**TUBA1C (Tubulin alpha chain), Macaca mulatta [A0A1D5R1V1]**

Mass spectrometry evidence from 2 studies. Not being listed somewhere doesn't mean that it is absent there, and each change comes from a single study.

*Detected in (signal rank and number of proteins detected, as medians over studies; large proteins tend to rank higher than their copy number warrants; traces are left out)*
* entorhinal cortex [rank 88 of 1300 (1 study)]
* dorsolateral prefrontal cortex [rank 100 of 1100 (1 study)]

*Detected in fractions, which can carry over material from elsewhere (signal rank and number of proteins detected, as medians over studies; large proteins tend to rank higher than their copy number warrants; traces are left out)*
* lens nucleus, water-soluble fraction [rank 30 of 180 (1 study)]
* lens nucleus, water-insoluble fraction [rank 37 of 270 (1 study)]